Mus musculus Cdk6 Cyclin-dependent kinase 6

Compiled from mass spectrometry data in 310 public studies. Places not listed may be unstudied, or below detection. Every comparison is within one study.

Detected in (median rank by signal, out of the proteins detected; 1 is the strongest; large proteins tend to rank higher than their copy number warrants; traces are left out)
- Hoxb8 progenitor cells	rank 280 of 4800 (1 study)
- hematopoietic progenitor cells	rank 400 of 6600 (1 study)
- preMegE bone marrow progenitors	rank 500 of 4200 (1 study)
- γδT17 cells	rank 640 of 6100 (1 study)
- preCFU-E bone marrow progenitors	rank 580 of 4400 (1 study)
- Hoxb8-FL cells	rank 440 of 2600 (1 study)
- blood progenitor cells	rank 800 of 8300 (1 study)
- AML cells	rank 680 of 5600 (1 study)
- lung adenocarcinoma cells	rank 760 of 5500 (1 study)
- Ba/F3 cells	rank 790 of 4900 (3 studies, 530 to 920)
- cytotoxic T cells	rank 920 of 6600 (5 studies, 560 to 1100)
- mammary tumor cells	rank 630 of 2700 (1 study)
- B16-F10 cells	rank 1100 of 7400 (1 study)
- muscle satellite cells	rank 670 of 2700 (1 study)
- T cells	rank 1100 of 6800 (2 studies)
- T-cell blasts	rank 910 of 4100 (1 study)
- Hoxb8-derived macrophages	rank 1000 of 5100 (2 studies, 990 to 1100)
- leukemia stem cells	rank 1200 of 6100 (2 studies, 860 to 1400)
- LSK hematopoietic stem and progenitor cells	rank 590 of 1500 (1 study)
- thymus	rank 1500 of 7800 (3 studies, 1300 to 2600)
- Hoxb8-derived neutrophils	rank 1100 of 3900 (1 study)
- CD8+ T cells	rank 1400 of 6600 (13 studies, middle half 1100 to 2200)
- posterior presomitic mesoderm	rank 1600 of 7400 (1 study)
- anterior presomitic mesoderm	rank 1600 of 7500 (1 study)
- bone marrow inflammatory monocytes	rank 1500 of 6700 (1 study)
- ML-1 cells	rank 1600 of 7000 (1 study)
- pre-B cells	rank 1100 of 3000 (2 studies, 200 to 2000)
- Th2 cells	rank 1700 of 7200 (2 studies, 990 to 2400)
- fetal liver HSPCs	rank 1200 of 3800 (1 study)
- small cell lung cancer cells	rank 1600 of 5700 (1 study)
- podocytes	rank 1800 of 7400 (1 study)
- activated T cells	rank 1000 of 2300 (1 study)
- osteoclasts	rank 1300 of 3400 (1 study)
- bone marrow pro/pre-B cells	rank 1400 of 4200 (1 study)
- bone marrow	rank 1800 of 6200 (3 studies, 1600 to 1900)
- lineage-negative bone marrow cells	rank 1400 of 4000 (1 study)
- bEnd.3 cells	rank 1700 of 5300 (2 studies, 1200 to 2100)
- NIH-3T3 cells	rank 1600 of 4900 (7 studies, 880 to 2900)
- somites	rank 2000 of 7500 (1 study)
- CD4+ T cells	rank 1900 of 6600 (8 studies, middle half 1300 to 2700)
- hematopoietic stem cells	rank 1700 of 5100 (2 studies, 600 to 2700)
- preosteoclasts	rank 1800 of 5600 (1 study)
- lymph node T cells	rank 2100 of 7000 (1 study)
- primary myoblasts	rank 2000 of 6000 (1 study)
- lung	rank 2100 of 6500 (12 studies, middle half 1900 to 2800)
- activated B cells	rank 2300 of 7800 (2 studies, 1900 to 2800)
- LM3 cells	rank 2000 of 5800 (1 study)
- natural killer cells	rank 1800 of 4600 (2 studies, 940 to 2800)
- C2C12 cells	rank 2100 of 6100 (2 studies, 2100 to 2200)
- bone marrow-derived macrophages	rank 2000 of 5100 (11 studies, middle half 1700 to 2200)
- C2C12 myoblasts	rank 1200 of 1700 (1 study)
- immortalized bone marrow-derived macrophages	rank 2000 of 4800 (4 studies, 760 to 4000)
- IMG microglial cells	rank 2500 of 7700 (2 studies, 2500 to 2600)
- inhibitory forebrain neurons	rank 1800 of 3800 (1 study)
- iKras PDAC cells	rank 2100 of 5100 (1 study)
- pancreatic epithelial cells	rank 2100 of 5400 (1 study)
- naive CD4+ T cells	rank 1600 of 3100 (1 study)
- embryo head	rank 2500 of 7400 (1 study)
- kidney medullary cells	rank 1900 of 4200 (1 study)
- CT26 cells	rank 1400 of 2100 (1 study)
- RAW264.7 cells	rank 2100 of 5100 (4 studies, 1200 to 2700)
- testis	rank 2800 of 8900 (2 studies, 750 to 4900)
- pancreatic cancer organoids	rank 2200 of 5100 (1 study)
- embryonic cerebral cortex	rank 2400 of 6200 (2 studies, 2300 to 2500)
- lung tumor-derived cells	rank 1400 of 2000 (1 study)
- paw skin	rank 2600 of 6900 (2 studies, 2500 to 2800)
- induced regulatory T cells	rank 1900 of 3800 (1 study)
- BMA3.1A7 cells	rank 2400 of 5500 (1 study)
- lung fibroblasts	rank 2700 of 7100 (1 study)
- MPC3 cells	rank 1600 of 2500 (1 study)
- cardiac outflow tract	rank 2600 of 6200 (1 study)
- MEF cells	rank 2300 of 5100 (1 study)
- activated CD4+ T cells	rank 2200 of 4600 (2 studies, 1900 to 2600)
- 3T3-L1 adipocytes	rank 1800 of 3000 (1 study)
- forearm bone	rank 2700 of 6400 (1 study)
- mIMCD3 cells	rank 2500 of 5400 (1 study)
- skin	rank 2400 of 5100 (2 studies, 1100 to 3700)
- blood myeloid cells	rank 2700 of 6000 (1 study)
- reticulocytes	rank 1700 of 2500 (1 study)
- microglia	rank 2800 of 6700 (6 studies, 1900 to 3900)
- J774A.1 cells	rank 2700 of 5900 (1 study)
- MH22a cells	rank 2700 of 6300 (1 study)
- spleen	rank 2900 of 7000 (10 studies, middle half 2300 to 3600)
- calvaria	rank 2300 of 4600 (1 study)
- Hepa 1-6 cells	rank 3100 of 7800 (1 study)
- cortical astrocytes	rank 2800 of 6500 (1 study)
- fibroblasts	rank 2400 of 4800 (1 study)
- AML12 cells	rank 2300 of 4100 (3 studies, 1300 to 2700)
- macrophages	rank 2700 of 5500 (2 studies, 2100 to 3200)
- bone marrow monocytes	rank 2300 of 4100 (1 study)
- embryonic fibroblasts	rank 2900 of 6500 (13 studies, middle half 2500 to 4500)
- ovary	rank 3200 of 7900 (1 study)
- hepatocytes	rank 3200 of 7600 (3 studies, 880 to 5200)
- LLC cells	rank 2700 of 5500 (1 study)
- brown adipose tissue	rank 2700 of 5300 (6 studies, 2000 to 3800)
- femur	rank 3000 of 6200 (1 study)
- activated splenocytes	rank 2700 of 5000 (1 study)
- sciatic nerve	rank 2200 of 3300 (3 studies, 1800 to 4800)
- pelvis	rank 3000 of 6100 (1 study)
- intestinal organoids	rank 2800 of 5300 (2 studies, 2200 to 3500)
- neocortex	rank 2800 of 5100 (1 study)
- liver	rank 3000 of 5700 (48 studies, middle half 2500 to 3400)
- embryonic stem cells	rank 2800 of 5000 (19 studies, middle half 2300 to 3300)
- tenocytes	rank 3200 of 6200 (1 study)
- heart	rank 3100 of 5900 (4 studies, 1800 to 3800)
- spinal cord macrophages	rank 3700 of 8400 (1 study)
- colon epithelial cells	rank 3200 of 6200 (2 studies, 2100 to 4300)
- peritoneal macrophages	rank 3400 of 6800 (1 study)
- lung tumor	rank 2900 of 5000 (2 studies, 2700 to 3000)
- peritoneal mast cells	rank 2800 of 4700 (1 study)
- pancreas	rank 3500 of 7400 (2 studies, 2800 to 4300)
- B cells	rank 3500 of 7000 (2 studies, 2500 to 4500)
- Pfa1 cells	rank 2700 of 4100 (1 study)
- Th17 cells	rank 3300 of 6000 (1 study)
- proximal colon	rank 3300 of 5900 (1 study)
- pluripotent stem cells	rank 3500 of 7000 (1 study)
- immortalized macrophages	rank 3000 of 4900 (1 study)
- cultured microglia	rank 3600 of 7000 (1 study)
- gonadal white adipocytes	rank 3800 of 7600 (1 study)
- neural progenitor cells	rank 3500 of 6300 (1 study)
- heart left ventricle	rank 3100 of 5000 (1 study)
- adipose tissue	rank 3600 of 6500 (1 study)
- visceral adipose tissue	rank 4200 of 8700 (1 study)
- epididymal white adipose tissue	rank 3700 of 6700 (2 studies, 2400 to 5000)
- N9 microglia	rank 3600 of 6300 (1 study)
- splenic red pulp macrophages	rank 3600 of 6400 (1 study)
- pericytes	rank 3200 of 5000 (1 study)
- BV-2 cells	rank 3600 of 6200 (3 studies, 2700 to 3700)
- kidney	rank 3700 of 6700 (10 studies, middle half 3300 to 4100)
- colon	rank 4500 of 9400 (2 studies, 4400 to 4500)
- spinal cord neural stem cells	rank 3400 of 5400 (1 study)
- mast cells	rank 3800 of 6600 (1 study)
- ileum	rank 3700 of 6100 (1 study)
- right ventricle	rank 3300 of 4900 (1 study)
- distal colon	rank 3700 of 6000 (1 study)
- spleen B cells	rank 3700 of 5900 (2 studies, 3700 to 3800)
- retina	rank 3700 of 5800 (1 study)
- thoracic aorta	rank 4400 of 7900 (1 study)
- diaphragm	rank 3900 of 6100 (1 study)
- head	rank 3800 of 5800 (1 study)
- liver sinusoidal endothelial cells	rank 4100 of 6500 (1 study)
- E0771 cells	rank 4000 of 6000 (1 study)
- spinal cord stem cell cultures	rank 4500 of 7700 (1 study)
- pancreatic cancer cells	rank 4400 of 7100 (1 study)
- hepatoma cells	rank 5000 of 8600 (1 study)
- subcutaneous adipose tissue	rank 5000 of 8700 (1 study)
- stomach	rank 4800 of 7700 (3 studies, 3400 to 4800)
- glomeruli	rank 5400 of 9700 (1 study)
- MutuDC cells	rank 4400 of 6400 (1 study)
- intestine	rank 5000 of 8000 (1 study)
- large intestine	rank 4700 of 7300 (1 study)
- intestinal epithelial cells	rank 4900 of 7300 (1 study)

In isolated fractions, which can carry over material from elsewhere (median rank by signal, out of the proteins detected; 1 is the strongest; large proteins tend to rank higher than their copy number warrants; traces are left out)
- bone marrow, cytoplasm	rank 770 of 7300 (1 study)
- T-cell blasts, exosomes	rank 730 of 3100 (1 study)
- bone marrow, membranes	rank 1400 of 8900 (1 study)
- T-cell blasts, T-cell immunological synaptosomes	rank 940 of 3300 (1 study)
- mesothelial cells, cytosol	rank 1100 of 4200 (1 study)
- MH-S cells, extracellular vesicles	rank 1300 of 4300 (1 study)
- C2C12 cells, cytoplasm	rank 1600 of 6900 (1 study)

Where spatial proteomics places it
- cytoplasm	liver

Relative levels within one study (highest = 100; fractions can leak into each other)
- thymus 100, spleen 24
- BV-2 cells 100, microglia 85, cultured microglia 45
- liver 100, kidney 88, brain 27
- bone marrow 100, spleen 61, lung 27, stomach 24, down to gonadal adipose tissue 20
- paw skin 100, dorsal root ganglion 20, sciatic nerve 18
- fractions of neural stem cells: cytosol 100, whole 65, nucleus 13
- fractions of 4T1 cells: large extracellular vesicles 100, small extracellular vesicles 80, 2800 g pellet 59, blebbisomes 49, down to motile vesicles 20

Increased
- trametinib plus nintedanib (3 days) vs untreated — secreted proteins in concentrated culture supernatant of mouse 9091 pancreatic cancer cells — 1.9× (n=3)
- Cmtr1 conditional knockout vs control — naive CD4 T cells from mouse lymph nodes, FACS sorted and activated for 20 h on plate-bound anti-CD3 and anti-CD28 — 1.3× (n=4)
- LPS + IL-4 stimulation vs naive — primary B cells from mouse lymph nodes, activated in culture — 5.4× (n=3)
- activated vs naive — primary B cells from mouse lymph nodes — 5.9× (n=3)
- LPS and IL-4 (24 h) vs naive — CD19+ B cells sorted from lymph nodes of adult C57BL/6 mice — 2.1× (n=3)
- anti-CD40 + IL-4 (40 h) vs naive — B cells purified from lymph nodes of adult C57BL/6 mice — 3.1× (n=3)
- anti-IgM + anti-CD40 (40 h) vs naive — B cells purified from lymph nodes of adult C57BL/6 mice — 1.7× (n=3)
- anti-IgM + anti-CD40 + IL-4 (40 h) vs naive — B cells purified from lymph nodes of adult C57BL/6 mice — 2× (n=3)
- anti-IgM + IL-4 (40 h) vs naive — B cells purified from lymph nodes of adult C57BL/6 mice — 2.9× (n=3)
- Emc3 knockout vs floxed control — brown adipose tissue of mice — 1.6× (n=3)
- CD3/CD28 stimulation for 48 h vs not stimulated, Foxk1 knockout — CD8+ T cells from wild-type mice — 3.6× (n=4)
- serum/LIF steady state vs 2iL ground state — mouse E14Tg2a embryonic stem cells — 2.8× (n=3)
- 2iL to serum/LIF for 1 day vs 2iL — mouse E14Tg2a embryonic stem cells — 1.6× (n=3)
- XO vs XX wild type — female 1.8 XX mouse embryonic stem cells — 1.6× (n=6)
- 120 h vs 0 h — mouse embryonic stem cell-derived gastruloids — 2× (n=3)
- medium from Atg7 knockout adipocytes vs medium from wild type adipocytes, both on high-fat diet — medium conditioned for 24 h by gonadal white adipose tissue adipocytes from high-fat-diet-fed mice — 1.7× (n=4)
- ischemia-reperfusion injury vs sham, both on control diet — kidney of male mice — 1.6× (n=3)
- liver-specific Uox knockout vs control — kidney of mice with hepatocyte-specific Uox deletion and control mice — 1.5× (n=6)
- Slc6a6 (TauT) knockout vs wild type — Lin-negative leukemia stem cells sorted from spleens of leukemic mice — 1.6× (n=5)
- advanced NASH (fibrotic) vs normal — liver of mice — 2.7× (n=8)
- hepatocyte-specific Atg7 knockout vs control — cytoplasmic fraction of livers from 3-month-old C57BL/6 mice — 2.9×
- hepatocyte Atg7 knockout with p62 S351A vs control — cytoplasmic fraction of livers from 3-month-old C57BL/6 mice — 2.7×
- hepatocyte Atg7 knockout with p62 T352A vs control — cytoplasmic fraction of livers from 3-month-old C57BL/6 mice — 1.6×
- tirapazamine-resistant subline (kept in 5 µM tirapazamine) vs parental line — mouse MH22a hepatoma cells — 1.3× (n=3)
- CpG vs mock — MutuDC dendritic cell line from mouse — 2.2× (n=3)
- bafilomycin A1 vs mock — MutuDC dendritic cell line from mouse — 1.9× (n=3)
- valinomycin with oleic acid vs valinomycin alone — mouse NIH-3T3 fibroblasts — 3× (n=3)
- spared nerve injury vs sham surgery, 14 days after — sciatic nerve of 4-week-old female mice — 1.6× (n=5)
- spared nerve injury vs sham surgery, 14 days after — sciatic nerve of 4-week-old male mice — 2× (n=6)

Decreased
- high-fat diet vs normal chow diet — interscapular brown adipose tissue of mice — 1.4× (n=4)
- FOXK1 overexpression vs empty vector, non-stimulated — primary CD4+ T cells from mice transduced with a Foxk1 vector vs primary CD4+ T cells from mice transduced with an empty vector — 1.6× (n=4)
- treated vs untreated — distal colon of mice — 1.6× (n=8)
- CYLD-deficient vs wild-type, day 4 of reprogramming — mouse embryonic fibroblasts and early iPSC colonies during reprogramming with Yamanaka factors — 1.5× (n=3)
- 2iL to serum/LIF for 7 days vs 2iL — mouse E14Tg2a embryonic stem cells — 1.8× (n=3)
- NOD vs B6 strain background — mouse embryonic stem cell lines cultured in 2i medium without feeders — 1.3× (n=9)
- 48 h vs 0 h — mouse embryonic stem cell-derived gastruloids — quantified only in 0 h (n=3)
- Rbm20 knockout vs wild type — NP-40 soluble fraction of left ventricles of 14-17 week old mice — 1.3× (n=4)
- day 4 neutrophils vs day 0 progenitors, control cells — neutrophils differentiated from mouse Hoxb8 cells for 4 days vs mouse Hoxb8 cell-derived progenitors, before differentiation — 3.9× (n=3)
- differentiated enterocyte-like state (Wnt inhibition with IWP-2) vs crypt-like state (Wnt stimulation with CHIR99021) — mini-gut organoids grown from mouse Lgr5+ intestinal stem cells in Matrigel — 13× (n=3)
- differentiated (Wnt inhibition, IWP-2) vs crypt-like (Wnt stimulation, CHIR99021) — mini-gut organoids grown in Matrigel from mouse Lgr5+ intestinal stem cells — 13× (n=3)
- 4 weeks vs 1 week of age — kidney of C57BL/6J mice — 2.2× (n=10)
- old (20 months) vs young (3 months) — left ventricle of male C57BL/6J mice — 1.8× (n=5)
- AML1-ETO-driven vs MLL-AF9-driven leukemia — leukemia stem cell-enriched GFP+Kit+ bone marrow cells from mice transplanted with LSK cells transduced with an oncogene — 3.3× (n=4)
- osmotic stress (sucrose 450 mosm/L, 24 h) vs control medium, both mock transfected — mouse embryonic fibroblast (MEF) cells — 3.1× (n=5)
- osmotic stress (sucrose 450 mosm/L, 24 h) vs control medium, both Bpgm knockdown — mouse embryonic fibroblast (MEF) cells — 2.2× (n=5)
- monocytic MDSC vs TAM — purified monocytic myeloid-derived suppressor cells differentiated ex vivo from bone marrow of C57BL/6 mice vs ex vivo differentiated bone marrow-derived myeloid cells of C57BL/6 mice cultured in B16F0-MCSF conditioned medium — 7.4× (n=3)
- valinomycin vs vehicle — mouse NIH-3T3 fibroblasts — 4.6× (n=3)
- siRNA knockdown vs negative control siRNA — cultured NG2-positive pericytes from mouse skin — 3.5× (n=3)
- treated vs untreated — proximal colon of mice — 1.5× (n=8)
- old (20 months) vs young (3 months) — right ventricle of male C57BL/6J mice — 2.1× (n=5)
- 14-week-old vs 4-week-old females — sciatic nerve of C57BL/6J mice — 1.7× (n=3)
- HDAC1 knockout vs wild type, under classical Th2 polarisation — in vitro polarised CD4+ T cells from spleen and lymph nodes of mice — 1.3× (n=4)

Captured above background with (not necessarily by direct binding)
- HA-Cdk6 ΔC pull-down vs Cdk6-/- cells without HA-Cdk6 — anti-HA pull-downs from murine BCR-ABL p185 pre/pro-B leukemia cell lines (Cdk6-/- background) — 160× (n=3)

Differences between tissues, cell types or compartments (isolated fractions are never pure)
- MoVes vs small EVs — extracellular vesicles from mouse 4T1 breast cancer cells — 3.5× lower (n=3)
- MoVes vs large EVs — extracellular vesicles from mouse 4T1 breast cancer cells — 5.7× lower (n=3)
- CD11b-high vs CD11b-low precursors, both from control mice — Mus musculus bone marrow monocytes — 1.8× lower (n=4)
- kidney vs brain — Mus musculus — 3.2× higher (n=2)
- Lgr5-high cells vs Lgr5-low cells — Mus musculus — 1.9× higher (n=12)
- liver vs brain — Mus musculus — 3.7× higher (n=2)
- lung vs liver, ZT7 — Mus musculus nuclear extract — 3.5× higher (n=3)
- nucleus vs whole cell input — mouse neural stem cells — 5× lower (n=4)
- nucleus vs cytosol — mouse neural stem cells — 7.8× lower (n=4)
- sorted mast cells vs total peritoneal exudate cells — Mus musculus — 4.1× higher (n=6)
- pDC vs cDC1 — Mus musculus — 1.7× higher (n=4)
- pDC vs cDC2 — Mus musculus — 1.5× higher (n=4)
- exosomes vs parental cell lysate — Mus musculus T-cell blasts — 2.4× higher (n=3)
- exosomes vs parental cell lysate — Mus musculus T-cell blasts — 1.8× lower (n=3)
- thymus vs spleen — Mus musculus — 3.4× higher (n=3)

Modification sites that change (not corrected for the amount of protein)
- S222 phosphorylation (Q64261): EPO vs untreated, wild-type JAK2 — mouse Ba/F3 pro-B cells expressing JAK2 — 1.6× higher (n=4)
- S319 phosphorylation (Q64261): Ybx1 shRNA knockdown vs non-targeting shRNA — mouse Ba/F3 pro-B cells expressing JAK2 V617F — 1.9× higher (n=4)